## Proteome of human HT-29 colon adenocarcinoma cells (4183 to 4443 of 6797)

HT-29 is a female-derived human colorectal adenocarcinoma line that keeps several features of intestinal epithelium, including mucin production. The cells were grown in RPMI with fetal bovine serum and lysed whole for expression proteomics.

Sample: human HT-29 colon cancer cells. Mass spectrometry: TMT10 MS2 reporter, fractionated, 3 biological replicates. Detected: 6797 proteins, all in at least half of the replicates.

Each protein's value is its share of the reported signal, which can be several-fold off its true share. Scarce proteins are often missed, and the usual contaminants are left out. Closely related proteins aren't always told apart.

Rank	Gene	Protein name	Amount (ppm)
4183	MMAB	Corrinoid adenosyltransferase MMAB	48
4184	SCAMP1	Secretory carrier-associated membrane protein 1	48
4185	BCL10	B-cell lymphoma/leukemia 10	48
4186	KCTD5	BTB/POZ domain-containing protein KCTD5	48
4187	FOXP4	Forkhead box protein P4	48
4188	SVBP	Small vasohibin-binding protein	48
4189	CYB5R3	NADH-cytochrome b5 reductase 3	48
4190	OS9	Protein OS-9	48
4191	CEP250	Centrosome-associated protein CEP250	48
4192	SRXN1	Sulfiredoxin-1	48
4193	COMMD5	COMM domain-containing protein 5	48
4194	RPL38	Large ribosomal subunit protein eL38	48
4195	MORC2	ATPase MORC2	48
4196	SCLT1	Sodium channel and clathrin linker 1	48
4197	OCIAD1	OCIA domain-containing protein 1	48
4198	BRPF1	Peregrin	48
4199	CDC23	Cell division cycle protein 23 homolog	48
4200	ATP2B4	Plasma membrane calcium-transporting ATPase 4	48
4201	NDUFS4	NADH dehydrogenase [ubiquinone] iron-sulfur protein 4, mitochondrial	48
4202	FGD6	FYVE, RhoGEF and PH domain-containing protein 6	48
4203	IRAK1	Interleukin-1 receptor-associated kinase 1	48
4204	RECQL5	ATP-dependent DNA helicase Q5	48
4205	FZD6	Frizzled-6	48
4206	RRAS	Ras-related protein R-Ras	48
4207	ATP5MK	ATP synthase F(0) complex subunit k, mitochondrial	48
4208	FAM83G	Protein FAM83G	48
4209	ABHD10	Palmitoyl-protein thioesterase ABHD10, mitochondrial	48
4210	C2orf49	Ashwin	47
4211	USP33	Ubiquitin carboxyl-terminal hydrolase 33	47
4212	RDH14	Retinol dehydrogenase 14	47
4213	INO80B	INO80 complex subunit B	47
4214	S100A16	Protein S100-A16	47
4215	POGLUT3	Protein O-glucosyltransferase 3	47
4216	CEP41	Centrosomal protein of 41 kDa	47
4217	KIF18B	Kinesin-like protein KIF18B	47
4218	TSEN34	tRNA-splicing endonuclease subunit Sen34	47
4219	DDX28	Probable ATP-dependent RNA helicase DDX28	47
4220	TSR3	18S rRNA aminocarboxypropyltransferase	47
4221	UXS1	UDP-glucuronic acid decarboxylase 1	47
4222	TAB2	TGF-beta-activated kinase 1 and MAP3K7-binding protein 2	47
4223	CBX2	Chromobox protein homolog 2	47
4224	IBA57	Iron-sulfur cluster assembly factor IBA57, mitochondrial	47
4225	RAB3IP	Rab-3A-interacting protein	47
4226	RBBP9	Serine hydrolase RBBP9	47
4227	PAWR	PRKC apoptosis WT1 regulator protein	47
4228	GTF2E1	General transcription factor IIE subunit 1	47
4229	MIS18BP1	Mis18-binding protein 1	47
4230	PTMS	Parathymosin	47
4231	TCF12	Transcription factor 12	47
4232	PYCR3	Pyrroline-5-carboxylate reductase 3	47
4233	EARS2	Nondiscriminating glutamyl-tRNA synthetase EARS2, mitochondrial	47
4234	ABCB8	Mitochondrial potassium channel ATP-binding subunit	47
4235	ATG14	Beclin 1-associated autophagy-related key regulator	47
4236	SLC16A1	Monocarboxylate transporter 1	47
4237	GTF3C2	General transcription factor 3C polypeptide 2	47
4238	BAP1	Ubiquitin carboxyl-terminal hydrolase BAP1	47
4239	ISCU	Iron-sulfur cluster assembly enzyme ISCU	47
4240	NFX1	Transcriptional repressor NF-X1	47
4241	RABAC1	Prenylated Rab acceptor protein 1	47
4242	RNF181	E3 ubiquitin-protein ligase RNF181	47
4243	PRDX4	Peroxiredoxin-4	47
4244	OSBPL5	Oxysterol-binding protein-related protein 5	47
4245	RLIM	E3 ubiquitin-protein ligase RLIM	47
4246	WDR91	WD repeat-containing protein 91	47
4247	RAB5A	Ras-related protein Rab-5A	46
4248	IKBIP	Inhibitor of nuclear factor kappa-B kinase-interacting protein	46
4249	RBMXL1	RNA binding motif protein, X-linked-like-1	46
4250	TRIM13	E3 ubiquitin-protein ligase TRIM13	46
4251	TMEM43	Transmembrane protein 43	46
4252	SENP6	Sentrin-specific protease 6	46
4253	BLTP2	Bridge-like lipid transfer protein family member 2	46
4254	NCOA3	Nuclear receptor coactivator 3	46
4255	RAP2C	Ras-related protein Rap-2c	46
4256	GSE1	Genetic suppressor element 1	46
4257	VPS50	Syndetin	46
4258	NDUFV3	NADH dehydrogenase [ubiquinone] flavoprotein 3, mitochondrial	46
4259	ZFYVE21	Zinc finger FYVE domain-containing protein 21	46
4260	TECPR1	Tectonin beta-propeller repeat-containing protein 1	46
4261	TIPIN	TIMELESS-interacting protein	46
4262	PDCL3	Phosducin-like protein 3	46
4263	IMP3	U3 small nucleolar ribonucleoprotein protein IMP3	46
4264	BAZ2B	Bromodomain adjacent to zinc finger domain protein 2B	46
4265	MGAT4B	Alpha-1,3-mannosyl-glycoprotein 4-beta-N-acetylglucosaminyltransferase B	46
4266	MTCH2	Mitochondrial carrier homolog 2	46
4267	PEX19	Peroxisomal biogenesis factor 19	46
4268	CRTAP	Cartilage-associated protein	46
4269	ZMYND11	Zinc finger MYND domain-containing protein 11	46
4270	JUNB	Transcription factor JunB	46
4271	NCK2	Cytoplasmic protein NCK2	46
4272	CCDC117	Coiled-coil domain-containing protein 117	46
4273	SFXN3	Sideroflexin-3	46
4274	TCF3	Transcription factor E2-alpha	46
4275	CRACD	Capping protein-inhibiting regulator of actin dynamics	46
4276	MICA	MHC class I polypeptide-related sequence A	46
4277	LAMTOR2	Ragulator complex protein LAMTOR2	46
4278	SHOC2	Leucine-rich repeat protein SHOC-2	45
4279	WAC	WW domain-containing adapter protein with coiled-coil	45
4280	MLLT6	Protein AF-17	45
4281	CDC7	Cell division cycle 7-related protein kinase	45
4282	HINT2	Adenosine 5'-monophosphoramidase HINT2	45
4283	MAPRE2	Microtubule-associated protein RP/EB family member 2	45
4284	DTD1	D-aminoacyl-tRNA deacylase 1	45
4285	ELF1	ETS-related transcription factor Elf-1	45
4286	DHX40	Probable ATP-dependent RNA helicase DHX40	45
4287	NFAT5	Nuclear factor of activated T-cells 5	45
4288	DAGLB	Diacylglycerol lipase-beta	45
4289	ZC3H3	Zinc finger CCCH domain-containing protein 3	45
4290	FAM107B	Protein FAM107B	45
4291	FBXL6	F-box/LRR-repeat protein 6	45
4292	MAN1A2	Mannosyl-oligosaccharide 1,2-alpha-mannosidase IB	45
4293	PHF23	PHD finger protein 23	45
4294	ELL	RNA polymerase II elongation factor ELL	45
4295	VMA12	Vacuolar ATPase assembly protein VMA12	45
4296	DUS1L	tRNA-dihydrouridine(16/17) synthase [NAD(P)(+)]-like	45
4297	RPUSD3	Mitochondrial mRNA pseudouridine synthase RPUSD3	45
4298	AKR1C1/AKR1C4	Aldo-keto reductase family 1 member C1	45
4299	DGKA	Diacylglycerol kinase alpha	45
4300	FPGS	Folylpolyglutamate synthase, mitochondrial	45
4301	HEMK2	Methyltransferase HEMK2	45
4302	MYL3/MYL1	Myosin light chain 3	45
4303	PRKCZ	Protein kinase C zeta type	45
4304	BPNT2	Golgi-resident adenosine 3',5'-bisphosphate 3'-phosphatase	45
4305	MBTD1	MBT domain-containing protein 1	45
4306	B3GALT6	Beta-1,3-galactosyltransferase 6	45
4307	IKBKB	Inhibitor of nuclear factor kappa-B kinase subunit beta	45
4308	NSL1	Kinetochore-associated protein NSL1 homolog	45
4309	MRPL27	Large ribosomal subunit protein bL27m	45
4310	BABAM1	BRISC and BRCA1-A complex member 1	45
4311	MSRA	Mitochondrial peptide methionine sulfoxide reductase	45
4312	SLC37A4	Glucose-6-phosphate exchanger SLC37A4	44
4313	GRB7	Growth factor receptor-bound protein 7	44
4314	ATP11A	Phospholipid-transporting ATPase IH	44
4315	WASHC2A	WASH complex subunit 2A	44
4316	BCAT2	Branched-chain-amino-acid aminotransferase, mitochondrial	44
4317	LSM6	U6 snRNA-associated Sm-like protein LSm6	44
4318	ELP3	Elongator complex protein 3	44
4319	BABAM2	BRISC and BRCA1-A complex member 2	44
4320	MRPL23	Large ribosomal subunit protein uL23m	44
4321	ASPSCR1	Tether containing UBX domain for GLUT4	44
4322	RAB5B	Ras-related protein Rab-5B	44
4323	PKN1	Serine/threonine-protein kinase N1	44
4324	ZNF830	Zinc finger protein 830	44
4325	MMADHC	Cobalamin trafficking protein CblD	44
4326	MINK1	Misshapen-like kinase 1	44
4327	ABL1	Tyrosine-protein kinase ABL1	44
4328	AK6	Adenylate kinase isoenzyme 6	44
4329	NUTF2	Nuclear transport factor 2	44
4330	CNOT8	CCR4-NOT transcription complex subunit 8	44
4331	CCNB2	G2/mitotic-specific cyclin-B2	44
4332	TIMM21	Mitochondrial import inner membrane translocase subunit Tim21	44
4333	ZNF281	Zinc finger protein 281	44
4334	FAM114A1	Protein NOXP20	44
4335	ZBTB11	Zinc finger and BTB domain-containing protein 11	44
4336	DOCK1	Dedicator of cytokinesis protein 1	44
4337	KDM5A	Lysine-specific demethylase 5A	44
4338	IGFBP2	Insulin-like growth factor-binding protein 2	44
4339	PSMB4	Proteasome subunit beta type-4	44
4340	PIGT	GPI-anchor transamidase component PIGT	44
4341	TMEM179B	Transmembrane protein 179B	44
4342	N4BP2	NEDD4-binding protein 2	43
4343	CDCA7	Cell division cycle-associated protein 7	43
4344	SMG8	Nonsense-mediated mRNA decay factor SMG8	43
4345	NUDT11	Diphosphoinositol polyphosphate phosphohydrolase 3-beta	43
4346	TOMM20	Mitochondrial import receptor subunit TOM20 homolog	43
4347	CEP57	Centrosomal protein of 57 kDa	43
4348	GDAP2	Ganglioside-induced differentiation-associated protein 2	43
4349	NDUFB4	NADH dehydrogenase [ubiquinone] 1 beta subcomplex subunit 4	43
4350	ABRACL	Costars family protein ABRACL	43
4351	TIMM23/TIMM23B	Mitochondrial import inner membrane translocase subunit Tim23	43
4352	BRD9	Bromodomain-containing protein 9	43
4353	CHCHD6	MICOS complex subunit MIC25	43
4354	JAK1	Tyrosine-protein kinase JAK1	43
4355	PUS7L	Pseudouridylate synthase PUS7L	43
4356	C2CD5	C2 domain-containing protein 5	43
4357	OAT	Ornithine aminotransferase, mitochondrial	43
4358	APPL2	DCC-interacting protein 13-beta	43
4359	ENTR1	Endosome-associated-trafficking regulator 1	43
4360	QRICH1	Transcriptional regulator QRICH1	43
4361	SPC25	Kinetochore protein Spc25	43
4362	KTI12	Protein KTI12 homolog	43
4363	STAM	Signal transducing adapter molecule 1	43
4364	NUDT12	NAD-capped RNA hydrolase NUDT12	43
4365	ARHGAP31	Rho GTPase-activating protein 31	43
4366	SIKE1	Suppressor of IKBKE 1	43
4367	SPPL2A	Signal peptide peptidase-like 2A	43
4368	SEL1L	Protein sel-1 homolog 1	43
4369	FARP2	FERM, ARHGEF and pleckstrin domain-containing protein 2	43
4370	MINPP1	Multiple inositol polyphosphate phosphatase 1	43
4371	CHM	Rab proteins geranylgeranyltransferase component A 1	43
4372	C5orf24	UPF0461 protein C5orf24	43
4373	TMED4	Transmembrane emp24 domain-containing protein 4	43
4374	MYD88	Myeloid differentiation primary response protein MyD88	43
4375	SIPA1	Signal-induced proliferation-associated protein 1	43
4376	RAD1	Cell cycle checkpoint protein RAD1	43
4377	SRSF8	Serine/arginine-rich splicing factor 8	43
4378	TAF7	Transcription initiation factor TFIID subunit 7	43
4379	CSPP1	Centrosome and spindle pole-associated protein 1	43
4380	ANKZF1	tRNA endonuclease ANKZF1	42
4381	MAFG	Transcription factor MafG	42
4382	TXNDC9	Thioredoxin domain-containing protein 9	42
4383	HDAC6	Protein deacetylase HDAC6	42
4384	ZBTB33	Transcriptional regulator Kaiso	42
4385	MUL1	Mitochondrial ubiquitin ligase activator of NFKB 1	42
4386	KGD4	Alpha-ketoglutarate dehydrogenase component 4	42
4387	MED11	Mediator of RNA polymerase II transcription subunit 11	42
4388	PIK3C3	Phosphatidylinositol 3-kinase catalytic subunit type 3	42
4389	XPO6	Exportin-6	42
4390	GTF2H2C/GTF2H2	General transcription factor IIH subunit 2-like protein	42
4391	POFUT1	GDP-fucose protein O-fucosyltransferase 1	42
4392	CFI	Complement factor I	42
4393	ING4	Inhibitor of growth protein 4	42
4394	MRPS28	Small ribosomal subunit protein bS1m	42
4395	DNAJB6	DnaJ homolog subfamily B member 6	42
4396	CETN3	Centrin-3	42
4397	IMP4	U3 small nucleolar ribonucleoprotein protein IMP4	42
4398	MIF4GD	MIF4G domain-containing protein	42
4399	NAA40	N-alpha-acetyltransferase 40	42
4400	KIAA2013	Uncharacterized protein KIAA2013	42
4401	PDLIM4	PDZ and LIM domain protein 4	42
4402	DNPH1	5-hydroxymethyl-dUMP N-hydrolase	42
4403	UTP3	Something about silencing protein 10	42
4404	MPG	DNA-3-methyladenine glycosylase	42
4405	THEM6	Protein THEM6	42
4406	TIA1	Cytotoxic granule associated RNA binding protein TIA1	42
4407	BRWD1	Bromodomain and WD repeat-containing protein 1	42
4408	NEK9	Serine/threonine-protein kinase Nek9	42
4409	NLRX1	NLR family member X1	42
4410	GCOM1	DNA-directed RNA polymerase II subunit GRINL1A	42
4411	MTRR	Methionine synthase reductase	42
4412	NGLY1	Peptide-N(4)-(N-acetyl-beta-glucosaminyl)asparagine amidase	42
4413	BLTP3B	Bridge-like lipid transfer protein family member 3B	42
4414	ARL13B	ADP-ribosylation factor-like protein 13B	42
4415	R3HCC1L	Coiled-coil domain-containing protein R3HCC1L	42
4416	RBMX2	RNA-binding motif protein, X-linked 2	42
4417	SAP30L	Histone deacetylase complex subunit SAP30L	42
4418	RAB11FIP5	Rab11 family-interacting protein 5	42
4419	PDE3B	cGMP-inhibited 3',5'-cyclic phosphodiesterase 3B	42
4420	DGCR8	Microprocessor complex subunit DGCR8	42
4421	DLC1	Rho GTPase-activating protein 7	42
4422	PANK2	Pantothenate kinase 2, mitochondrial	42
4423	COP1	E3 ubiquitin-protein ligase COP1	42
4424	RSL24D1	Probable ribosome biogenesis protein RLP24	42
4425	HDDC2	5'-deoxynucleotidase HDDC2	42
4426	PRORP	Mitochondrial ribonuclease P catalytic subunit	42
4427	LGMN	Legumain	42
4428	MST1R	Macrophage-stimulating protein receptor	42
4429	THG1L	Probable tRNA(His) guanylyltransferase	42
4430	SUV39H1	Histone-lysine N-methyltransferase SUV39H1	42
4431	RC3H1	Roquin-1	41
4432	DHPS	Deoxyhypusine synthase	41
4433	FAHD2A/FAHD2B	Oxaloacetate tautomerase FAHD2A, mitochondrial	41
4434	INTS4	Integrator complex subunit 4	41
4435	MYRF	Myelin regulatory factor	41
4436	HOMER1	Homer protein homolog 1	41
4437	PGM2L1	Glucose 1,6-bisphosphate synthase	41
4438	TRIM65	E3 ubiquitin-protein ligase TRIM65	41
4439	KCTD10	BTB/POZ domain-containing adapter for CUL3-mediated RhoA degradation protein 3	41
4440	CYBA	Cytochrome b-245 light chain	41
4441	ETFDH	Electron transfer flavoprotein-ubiquinone oxidoreductase, mitochondrial	41
4442	MAN1B1	Endoplasmic reticulum mannosyl-oligosaccharide 1,2-alpha-mannosidase	41
4443	MED25	Mediator of RNA polymerase II transcription subunit 25	41